# Dihydrodiol dehydrogenase / D-xylose 2-dehydrogenase (NADP) (RHTO_01490) in Rhodotorula toruloides [M7XNT9]

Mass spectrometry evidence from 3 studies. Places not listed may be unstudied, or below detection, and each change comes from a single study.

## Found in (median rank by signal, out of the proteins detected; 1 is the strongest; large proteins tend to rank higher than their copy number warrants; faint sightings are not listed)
  cultured cells  rank 960 of 2800 (3 studies, 650 to 1300)

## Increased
  xylose vs glucose as sole carbon source, in Rhodotorula toruloides CBS 14 cells grown in batch bioreactor cultures under nitrogen limitation: 8.9x (n=3)

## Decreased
  120 h stationary phase vs 48 h exponential phase, in Rhodotorula toruloides cells grown on xylose in batch bioreactors: 2.1x (n=3)
  168 h late stationary phase vs 48 h exponential phase, in Rhodotorula toruloides cells grown on xylose in batch bioreactors: 2.5x (n=3)